Caenorhabditis elegans CELE_Y48G10A.2 – E3 ubiquitin-protein ligase UBR7 [Q9U284]

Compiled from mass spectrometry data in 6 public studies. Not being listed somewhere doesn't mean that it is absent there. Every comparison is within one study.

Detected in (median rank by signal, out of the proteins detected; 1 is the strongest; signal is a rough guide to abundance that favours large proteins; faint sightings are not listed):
  gonad  rank 1900 of 2700 (1 study)
  whole body  rank 3500 of 5100 (3 studies, 3100 to 3600)

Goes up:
  tif-1A RNAi vs control RNAi at adult day 12 [whole adult Caenorhabditis elegans worms fed E. coli HT115]: 1.5× (n=5)

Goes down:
  UV-B (60 mJ/cm2, 6 h) vs mock treatment [whole L1 larvae of Caenorhabditis elegans lin-52(n771) mutants]: 2.6× (n=5)

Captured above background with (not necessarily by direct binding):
  DAF-16::TurboID pull-down vs control line pull-down, wild-type background [streptavidin pull-downs of biotinylated proteins from whole Caenorhabditis elegans animals]: quantified only in DAF-16 wild type (n=3)